Daphnia magna APZ42_021037, Malate dehydrogenase

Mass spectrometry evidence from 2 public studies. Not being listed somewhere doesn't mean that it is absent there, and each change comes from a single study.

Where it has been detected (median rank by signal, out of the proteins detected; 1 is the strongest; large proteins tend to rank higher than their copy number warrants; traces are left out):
  whole body [no. 890 of 4400 (1 study)]
  whole organism [no. 910 of 2300 (1 study)]
  gut [no. 1700 of 5000 (1 study)]